**Cmtm5 (CKLF-like MARVEL transmembrane domain-containing protein 5) in Mus musculus**

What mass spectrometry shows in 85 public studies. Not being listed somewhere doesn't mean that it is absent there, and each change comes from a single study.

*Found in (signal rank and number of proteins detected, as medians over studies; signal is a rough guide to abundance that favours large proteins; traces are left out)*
* spinal cord stem cell cultures: no. 1300 of 7700 (1 study)
* sciatic nerve: no. 1300 of 6400 (5 studies, 940 to 1800)
* dorsal root ganglion: no. 1600 of 7900 (3 studies, 1500 to 1600)
* corpus callosum: no. 1300 of 5100 (2 studies, 840 to 1800)
* dentate gyrus: no. 1400 of 4700 (1 study)
* cerebellum: no. 1600 of 6000 (5 studies, 1100 to 2400)
* spinal cord: no. 1300 of 3300 (4 studies, 840 to 2100)
* astrocytes: no. 1800 of 6200 (1 study)
* striatum: no. 2100 of 5700 (3 studies, 1700 to 2400)
* brain: no. 2200 of 6000 (18 studies, middle half 1900 to 3400)
* cerebral cortex: no. 2500 of 5800 (6 studies, 1300 to 5400)
* peripheral nerve: no. 1800 of 2900 (1 study)
* cortex: no. 2600 of 5400 (2 studies, 2200 to 2900)
* ventral tegmental area: no. 2000 of 3200 (1 study)
* hippocampus: no. 2500 of 5100 (18 studies, middle half 2200 to 2700)
* forebrain: no. 3200 of 7600 (1 study)
* hypothalamus: no. 3100 of 7100 (3 studies, 1300 to 4800)
* thalamus: no. 3700 of 8800 (1 study)
* prefrontal cortex: no. 3600 of 6200 (3 studies, 2600 to 3700)
* brain endothelial cells: no. 3500 of 5500 (1 study)
* microglia: no. 4100 of 7000 (1 study)
* hippocampal graft (Homo sapiens with Mus musculus): no. 5300 of 7600 (1 study)

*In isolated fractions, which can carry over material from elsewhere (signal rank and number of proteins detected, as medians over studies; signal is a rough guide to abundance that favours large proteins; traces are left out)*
* sciatic nerve, myelin: no. 76 of 1000 (1 study)
* brain, myelin: no. 130 of 640 (3 studies, 120 to 160)
* brain microvessels, microvascular fragments: no. 800 of 9100 (1 study)
* striatum, synaptic membranes: no. 470 of 2400 (1 study)
* striatum, synaptosomes: no. 1500 of 7800 (1 study)
* brain, extracellular vesicles: no. 1100 of 3700 (1 study)
* hippocampus, synaptosomes: no. 1400 of 5600 (2 studies, 920 to 1900)

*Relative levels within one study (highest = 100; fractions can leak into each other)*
* cerebellum 100, hippocampus 42, cerebral cortex 27
* brain 100, liver 16, kidney 13
* sciatic nerve 100, dorsal spinal cord 63, dorsal root ganglion 58

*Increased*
* brain of C57BL/6J mice | 4 weeks vs 1 week of age | 6.6× (n=9)

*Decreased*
* myelin purified from brains of adult mice at postnatal day 75 | Cmtm5 conditional knockout in myelinating cells vs control | quantified only in control (n=3)
* allograft tumors of mouse melanoma cells grown in C57BL/6 mice | Ndufs4 knockout vs non-targeting control | 1.6× (n=4)
* sciatic nerve of 4-week-old male mice | spared nerve injury vs sham surgery, 14 days after | 1.8× (n=6)

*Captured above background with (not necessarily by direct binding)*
* biotinylated proteins captured from hippocampal CA1 of mice | PSD95-TurboID in stratum oriens vs control TurboID | 2.3× (n=4)

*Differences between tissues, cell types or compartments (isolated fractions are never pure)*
* Mus musculus | isolated brain endothelial cells vs full brain tissue | 3.3× lower (n=4)
* Mus musculus | kidney vs brain | 7.7× lower (n=2)
* Mus musculus | liver vs brain | 6.1× lower (n=2)